CHLRE_03g195388v5 (Uncharacterized protein) in Chlamydomonas reinhardtii

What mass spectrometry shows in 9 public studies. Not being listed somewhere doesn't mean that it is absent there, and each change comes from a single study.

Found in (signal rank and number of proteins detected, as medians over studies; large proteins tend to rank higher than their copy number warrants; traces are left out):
- cultured cells: #380 of 3400 (7 studies, 130 to 1300)

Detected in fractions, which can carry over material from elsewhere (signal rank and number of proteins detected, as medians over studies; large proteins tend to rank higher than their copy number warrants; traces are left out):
- thylakoids, BN-PAGE gel region: #200 of 820 (1 study)
- cultured cells, thylakoids: #480 of 2200 (1 study)